eno (Enolase) in Bacteroides thetaiotaomicron

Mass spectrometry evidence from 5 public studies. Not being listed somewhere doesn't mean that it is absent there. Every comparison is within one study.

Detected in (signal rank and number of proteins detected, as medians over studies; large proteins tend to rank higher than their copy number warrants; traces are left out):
cultured cells — rank 44 of 1900 (4 studies, 6 to 65)
cultured cells (Bacteroides thetaiotaomicron with Agathobacter rectalis) — rank 72 of 2000 (1 study)

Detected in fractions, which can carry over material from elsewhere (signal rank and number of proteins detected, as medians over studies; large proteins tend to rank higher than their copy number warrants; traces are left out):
cultured cells, membranes — rank 340 of 3200 (1 study)

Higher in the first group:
whole cells of Bacteroides thetaiotaomicron VPI-5482; BT1221 (G6PDH) deletion vs wild type: 2.9× (n=6)
whole cells of Bacteroides thetaiotaomicron VPI-5482; rokA (glucokinase) deletion vs wild type: 2.2× (n=5)
whole cells of Bacteroides thetaiotaomicron VPI-5482; rokA deletion in ppGpp0 background vs ppGpp0 alone: 1.8× (n=6)